Canis lupus THBS4 (Thrombospondin 4)

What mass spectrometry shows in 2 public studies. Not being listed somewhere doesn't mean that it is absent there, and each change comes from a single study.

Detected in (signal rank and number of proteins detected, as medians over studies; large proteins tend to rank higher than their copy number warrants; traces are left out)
cerebrospinal fluid  no. 200 of 1000 (1 study)
mammary tumor  no. 1100 of 2000 (1 study)

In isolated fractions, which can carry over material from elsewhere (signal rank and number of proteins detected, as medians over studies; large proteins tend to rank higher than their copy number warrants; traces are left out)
cerebrospinal fluid, SEC fraction 5  no. 110 of 1200 (1 study)
cerebrospinal fluid, SEC fraction 4  no. 100 of 1100 (1 study)
cerebrospinal fluid, depleted of abundant proteins  no. 200 of 1100 (1 study)
cerebrospinal fluid, extracellular vesicles  no. 250 of 1300 (1 study)

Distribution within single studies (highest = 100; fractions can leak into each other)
fractions of cerebrospinal fluid: SEC fraction 4 100, SEC fraction 5 79, whole 40, depleted of abundant proteins 39, down to extracellular vesicles 27

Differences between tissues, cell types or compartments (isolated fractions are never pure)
pooled cerebrospinal fluid from dogs | SEC fraction 3 vs SEC fraction 4 | 5.5× lower (n=3)
pooled cerebrospinal fluid from dogs | SEC fraction 3 vs SEC fraction 5 | 3.5× lower (n=3)